## PLVAP Plasmalemma vesicle-associated protein in Homo sapiens

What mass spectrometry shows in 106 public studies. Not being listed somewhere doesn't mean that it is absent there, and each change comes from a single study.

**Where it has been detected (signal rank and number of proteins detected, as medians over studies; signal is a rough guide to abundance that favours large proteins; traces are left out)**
- synovial membrane  #400 of 7000 (1 study)
- iPSC-derived endothelial cells  #760 of 6700 (1 study)
- endothelial colony forming cells  #940 of 8300 (1 study)
- thyroid  #530 of 2100 (2 studies, 480 to 570)
- thoracic aorta  #960 of 6800 (1 study)
- paraganglioma  #720 of 3500 (1 study)
- pancreatic neuroendocrine neoplasm  #1300 of 7000 (1 study)
- kidney tubules  #1100 of 5000 (1 study)
- kidney cortex  #1100 of 4600 (2 studies, 960 to 1300)
- right atrium  #1200 of 5200 (2 studies, 1100 to 1300)
- exocrine pancreas  #1700 of 6700 (1 study)
- kidney  #1400 of 4200 (4 studies, 1200 to 1800)
- pancreatic islets  #1800 of 5800 (2 studies, 1400 to 2100)
- thyroid gland  #1500 of 4100 (2 studies, 1200 to 1800)
- pancreatic tumor  #2200 of 8200 (2 studies, 2100 to 2200)
- kidney tubulointerstitium  #2100 of 6800 (1 study)
- nasal mucosa  #1600 of 4000 (1 study)
- colon mucosa  #1700 of 4600 (2 studies, 1300 to 2200)
- iPSC-derived cardioids  #1800 of 4600 (1 study)
- meninges  #1500 of 3100 (1 study)
- colon submucosa/wall  #1400 of 3000 (1 study)
- exocrine pancreas parenchyma  #2000 of 5900 (1 study)
- CD4+CCR6+ T cells  #1900 of 5000 (1 study)
- ileum  #1600 of 3500 (1 study)
- muscle-tendon tissue  #1500 of 3000 (1 study)
- placenta barrier model  #2300 of 7000 (1 study)
- proximal colon  #1100 of 1600 (1 study)
- subcutaneous adipose tissue  #1700 of 3900 (3 studies, 1200 to 2200)
- visceral adipose tissue  #1400 of 2400 (2 studies, 1200 to 1500)
- right atrial appendage  #1800 of 3900 (1 study)
- left atrium  #2100 of 5300 (1 study)
- appendix  #1300 of 2000 (1 study)
- intermediate monocytes  #1900 of 4100 (1 study)
- breast  #2500 of 7300 (1 study)
- colon  #2000 of 4600 (4 studies, 920 to 2400)
- lung  #1800 of 3400 (5 studies, 400 to 2400)
- urinary bladder  #2100 of 4600 (1 study)
- pleura  #2300 of 5500 (1 study)
- pancreatic stroma  #2200 of 5300 (1 study)
- temporal artery  #2000 of 4200 (1 study)
- placenta  #1600 of 2500 (1 study)
- skin  #2200 of 4700 (5 studies, 1900 to 3200)
- skull  #2100 of 4200 (2 studies, 1500 to 2800)
- heart left ventricle  #2700 of 6800 (2 studies, 2200 to 3300)
- right ventricle myocardium  #1700 of 2600 (1 study)
- craniopharyngioma  #2500 of 5300 (1 study)
- jejunal mucosa  #2800 of 6400 (1 study)
- esophagus  #2800 of 5900 (2 studies, 2200 to 3300)
- head and neck squamous cell carcinoma tumor  #3400 of 9200 (1 study)
- femoral artery  #2200 of 3600 (1 study)
- olfactory mucosa  #2100 of 3300 (1 study)
- transplanted colon organoids  #3100 of 6700 (1 study)
- placental villi  #2200 of 3200 (1 study)
- left ventricle  #3200 of 6200 (3 studies, 2500 to 3600)
- liver  #2700 of 4600 (3 studies, 2300 to 4400)
- colorectal tumor  #3600 of 8000 (2 studies, 3200 to 4000)
- bile duct  #2800 of 4600 (1 study)
- blood outgrowth endothelial cells  #3900 of 8300 (1 study)
- colon goblet cells  #3600 of 6800 (1 study)
- Burkitt lymphoma tumor  #3100 of 4900 (1 study)
- skeletal muscle  #3200 of 5100 (1 study)
- tonsil  #3200 of 5000 (1 study)
- interventricular septum  #3400 of 5400 (1 study)
- adrenal gland  #3900 of 6900 (2 studies, 3200 to 4700)
- ovarian tumor  #4500 of 8900 (1 study)
- lentoid bodies  #4400 of 8700 (1 study)
- melanoma  #4200 of 7300 (1 study)
- tumor  #3900 of 6200 (1 study)
- cardiac endothelial cells  #4600 of 8400 (1 study)
- HCT116 cells  #4600 of 8300 (1 study)
- vertebra  #3900 of 5700 (1 study)
- THP-1 cells  #4300 of 7100 (1 study)
- brain endothelial cells  #4800 of 8500 (1 study)
- lung tumor  #4300 of 6800 (2 studies, 4100 to 4400)
- SW620 cells  #4600 of 7200 (1 study)
- OVCAR-8 cells  #4500 of 6600 (1 study)
- metastatic pancreatic ductal adenocarcinoma tumor  #4700 of 7000 (1 study)
- liver endothelial cells  #5500 of 8400 (1 study)

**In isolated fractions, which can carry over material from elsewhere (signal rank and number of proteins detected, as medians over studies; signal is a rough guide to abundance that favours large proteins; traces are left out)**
- blood vessel organoids, secretome  #130 of 510 (1 study)
- TOM-1 cells, cell surface  #380 of 2300 (1 study)

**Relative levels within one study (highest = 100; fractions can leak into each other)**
- right atrium 100, left atrium 45, left ventricle 23
- Kasumi-9 cells 100, TMD5 cells 78, Kasumi-10 cells 76, SUP-B15 cells 64, down to MOLT-16 cells 8
- skull 100, vertebra 48

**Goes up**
- esophageal biopsies from humans; Barrett's esophagus vs normal esophagus: 3.6-fold (n=5)
- proliferative early-passage human IMR90 lung fibroblasts; hydrogen peroxide (2 h, lysed 24 h later) vs untreated: 2-fold (n=3)
- human iPSC-derived endothelial cells vs human induced pluripotent stem cells; iPSC-derived endothelial cells (day 21) vs undifferentiated iPSCs: quantified only in iEC (n=3)
- liver tissue from patients with hepatocellular carcinoma; hepatocellular carcinoma tumor vs adjacent non-tumor tissue: 4.9-fold (n=124)
- RIPA-soluble protein fraction of human liver tissue; severe alcohol-related hepatitis vs healthy liver: 2.6-fold (n=11)
- RIPA-soluble protein fraction of human liver tissue; alcohol-related cirrhosis vs healthy liver: 3.5-fold (n=11)
- human SW620 colorectal adenocarcinoma cells; Pladienolide B (1.5 nM, 48 h) vs untreated: 1.4-fold (n=3)
- human umbilical vein endothelial cells (HUVEC) cultured under flow or static conditions; laminar shear stress vs static: 5-fold (n=4)
- human umbilical vein endothelial cells (HUVEC) cultured under flow or static conditions; laminar vs oscillatory shear stress: 3.4-fold (n=4)
- tissue-engineered human veins; reconditioning with whole blood vs decellularized: 1.3-fold (n=15)

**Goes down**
- surgically resected breast tissue from patients with triple-negative breast cancer; triple-negative breast tumor vs matched adjacent non-tumor tissue: 3.1-fold (n=9)
- colon tissue from colorectal cancer patients; colorectal cancer tumor vs adjacent normal tissue: 1.7-fold (n=45)
- proliferative early-passage human IMR90 lung fibroblasts; Inflachromene (5 days) vs untreated: 4.8-fold (n=3)
- lung tissue of non-small cell lung cancer patients; lung tumor vs normal tumor-adjacent tissue: 2-fold (n=25)
- serum-free culture medium of human MDA-MB-231 breast cancer cells; palbociclib (7 days) vs DMSO: 1.7-fold (n=3)

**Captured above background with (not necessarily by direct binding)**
- streptavidin pull-downs of biotinylated proteins from human umbilical vein endothelial cells (HUVEC); Rab3b-APEX2 pull-down vs NES-APEX2 pull-down: 2.6-fold (n=3)

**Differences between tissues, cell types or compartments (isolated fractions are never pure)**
- Homo sapiens; skull vs vertebra: 1.9-fold higher (n=15)
- Homo sapiens; whole adipose tissue vs stromal vascular fraction: 1.6-fold lower (n=7)